## SPRYD4 (SPRY domain containing 4) in Equus caballus

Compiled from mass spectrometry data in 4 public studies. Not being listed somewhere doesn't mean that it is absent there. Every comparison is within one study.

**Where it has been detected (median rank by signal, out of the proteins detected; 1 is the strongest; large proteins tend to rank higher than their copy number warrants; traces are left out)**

* right atrium	#750 of 3900 (2 studies, 490 to 1000)
* left ventricle	#730 of 3600 (2 studies, 460 to 1000)
* right ventricle	#970 of 4600 (1 study)
* superficial digital flexor tendon	#1500 of 4600 (1 study)
* left atrium	#1300 of 3100 (3 studies, 650 to 1600)
* common digital extensor tendon	#1400 of 3800 (1 study)
* deep digital flexor tendon	#1600 of 3900 (1 study)